CELE_F25G6.9 (Signal recognition particle 14 kDa protein) in Caenorhabditis elegans

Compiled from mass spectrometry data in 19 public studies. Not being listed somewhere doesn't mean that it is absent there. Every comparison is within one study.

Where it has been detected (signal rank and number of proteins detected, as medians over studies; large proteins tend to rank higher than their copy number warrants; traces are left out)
- whole body  rank 1100 of 5100 (3 studies, 1100 to 2700)
- embryo  rank 720 of 1900 (1 study)
- gonad  rank 1200 of 2700 (1 study)
- whole animal  rank 1800 of 5000 (3 studies, 1200 to 2400)
- whole organism  rank 2100 of 4500 (5 studies, 1900 to 3000)
- young adult  rank 2500 of 5200 (2 studies, 2200 to 2800)
- larva  rank 2100 of 3300 (1 study)

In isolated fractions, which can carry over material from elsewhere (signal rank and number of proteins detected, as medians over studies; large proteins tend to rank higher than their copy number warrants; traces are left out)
- whole animal, insoluble fraction  rank 1100 of 3900 (1 study)

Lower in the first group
- added Sip1 vs no added chaperone — soluble fraction of lysate from non-synchronized hsp-17 deletion Caenorhabditis elegans heated at 37 °C — 2.1x (n=4)
- daf-2(e1370) vs wild type, both at day 15 of adulthood — whole adult C. elegans worms — 5.1x (n=4)

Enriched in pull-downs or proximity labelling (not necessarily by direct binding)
- Sip1 pull-down vs pre-immune serum control, at 20 °C — antiserum co-immunoprecipitations from lysate of mixed-stage Caenorhabditis elegans worms — 8.6x (n=3)
- Hsp16.2 pull-down vs pre-immune serum control, at 20 °C — antiserum co-immunoprecipitations from lysate of mixed-stage Caenorhabditis elegans worms — 10x (n=3)